Large ribosomal subunit protein uL4B (RPL4B) in Saccharomyces cerevisiae

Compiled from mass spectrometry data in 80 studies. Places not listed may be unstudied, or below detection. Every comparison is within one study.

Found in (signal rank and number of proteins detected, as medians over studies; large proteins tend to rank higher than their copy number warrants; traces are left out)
colonies | no. 86 of 2500 (1 study)
cultured cells | no. 370 of 2800 (69 studies, middle half 120 to 600)

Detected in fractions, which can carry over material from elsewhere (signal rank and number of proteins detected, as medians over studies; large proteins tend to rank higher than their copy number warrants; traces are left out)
cultured cells, nucleus | no. 88 of 3400 (2 studies, 28 to 150)
cultured cells, 78,000 g pellet | no. 99 of 2800 (1 study)
cultured cells, 24,000 g pellet | no. 120 of 3400 (1 study)
cultured cells, 12,000 g pellet | no. 150 of 3600 (1 study)
cultured cells, cytosol | no. 140 of 2600 (1 study)
cultured cells, 1,000 g pellet | no. 170 of 3900 (1 study)
cultured cells, 6,000 g pellet | no. 220 of 4000 (1 study)
cultured cells, 3,000 g pellet | no. 220 of 3900 (1 study)
cultured cells, insoluble fraction | no. 370 of 3000 (2 studies, 280 to 470)
cultured cells, vacuoles | no. 420 of 2100 (1 study)
cultured cells, carbonate-washed membranes | no. 770 of 2900 (1 study)
cultured cells, crude membranes | no. 1000 of 3500 (1 study)

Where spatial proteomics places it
ribosome | yeast cells

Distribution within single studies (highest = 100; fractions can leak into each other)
fractions of cultured cells: carbonate-washed membranes 100, crude membranes 74, ER membranes, Rtn1 immunoisolation 39, whole 30
fractions of cultured cells: 100 kDa filter retentate 100, 50 kDa filter retentate 3, 30 kDa filter retentate 2
fractions of cultured cells: 78,000 g pellet 100, cytosol 47, 24,000 g pellet 35, 3,000 g pellet 25, down to 6,000 g pellet 20

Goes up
Saccharomyces cerevisiae W303-derived yeast cells; atg13 deletion vs wild type, both under nitrogen starvation: 1.5x (n=3)

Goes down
soluble fraction of Saccharomyces cerevisiae cultures; 37 °C for 30 min then recovery at 25 °C vs 25 °C: 5.5x (n=3)
soluble fraction of Saccharomyces cerevisiae cultures; 42 °C for 30 min then recovery at 25 °C vs 25 °C: 9.4x (n=3)
chromatin fraction of alpha-factor G1-arrested Saccharomyces cerevisiae cells; Zeocin vs untreated, in wild-type cells: 1.5x (n=3)
Saccharomyces cerevisiae cells; 42 °C for 60 min vs 25 °C, Hsf1-depleted Msn2/4-deleted cells: 4.2x (n=3)
Saccharomyces cerevisiae cells; 37 °C for 60 min vs 25 °C, Hsf1-depleted Msn2/4-deleted cells: 2.1x (n=3)
Saccharomyces cerevisiae cells; Hsf1 depletion with Msn2/Msn4 deletion vs wild type, at 37 °C for 60 min: 1.8x (n=3)
Saccharomyces cerevisiae cells; Hsf1 depletion with Msn2/Msn4 deletion vs wild type, at 42 °C for 60 min: 1.9x (n=3)
Saccharomyces cerevisiae BY4741 yeast cells; spe1 deletion vs wild type, both under 6 h nitrogen starvation: quantified only in wild type (n=4)
whole-cell homogenate of Saccharomyces cerevisiae (strain SSY122) cells grown in SCD medium; 8 mM DTT (2 h) vs untreated: 1.7x (n=3)
Saccharomyces cerevisiae cells; ethanol vs glucose as carbon source, wild type: 1.9x (n=4)

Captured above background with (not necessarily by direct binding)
FTP affinity purifications from Saccharomyces cerevisiae cells; wild-type uS5-FTP pull-down vs FTP alone: 5.2x (n=4)
anti-c-Myc pull-downs from Saccharomyces cerevisiae cells treated with cycloheximide; Stm1 pull-down vs GFP control pull-down: quantified only in Stm1 full-length (n=3)
anti-c-Myc pull-downs from Saccharomyces cerevisiae cells treated with cycloheximide; Stm1 deltaIDR pull-down vs GFP control pull-down: quantified only in Stm1 deltaIDR (n=3)
TAP pull-downs from Saccharomyces cerevisiae BY4741 cells grown in YPD; Prp43-TAP pull-down vs untagged control pull-down: 10x (n=4)
anti-GFP pull-downs from Saccharomyces cerevisiae cells expressing GFP, induced with galactose for 5 h; GFP-Mrp17 pull-down vs GFP alone: 9.7x (n=4)